# Lunapark (LNPK) proximity labelling (BioID) in cultured mouse cortical neurons compared with a luciferase-BioID control

Lunapark is an integral endoplasmic reticulum membrane protein that stabilises the three-way junctions of the tubular ER network. An LNPK fusion to a promiscuous biotin ligase was expressed in cultured mouse cortical neurons. Biotinylated neighbouring proteins were captured on streptavidin and compared by TMT mass spectrometry with captures from a luciferase-biotin ligase control.

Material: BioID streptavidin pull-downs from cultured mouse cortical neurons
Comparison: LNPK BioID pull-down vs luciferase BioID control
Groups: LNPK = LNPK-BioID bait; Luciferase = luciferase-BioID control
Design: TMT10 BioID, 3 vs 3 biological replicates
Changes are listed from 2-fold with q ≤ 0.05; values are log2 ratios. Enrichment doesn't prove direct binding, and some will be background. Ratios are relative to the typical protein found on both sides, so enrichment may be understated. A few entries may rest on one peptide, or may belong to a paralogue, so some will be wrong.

Of 1185 proteins compared, 4 were enriched.

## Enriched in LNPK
Symbol	Protein name	Log2 ratio	Same direction in	q
Lnpk	Endoplasmic reticulum junction formation protein lunapark	+2.3	3/3	0.005
Ap3m1	AP-3 complex subunit mu-1	+1.5	3/3	0.02
Smpd2	Sphingomyelin phosphodiesterase 2	+1.4	3/3	0.03
Aimp1	Aminoacyl tRNA synthase complex-interacting multifunctional protein 1	+1.1	3/3	0.03

Three proteins besides the bait pass the enrichment test. They include the membrane sphingomyelinase Smpd2 and the AP-3 adaptor subunit Ap3m1, which acts in membrane trafficking.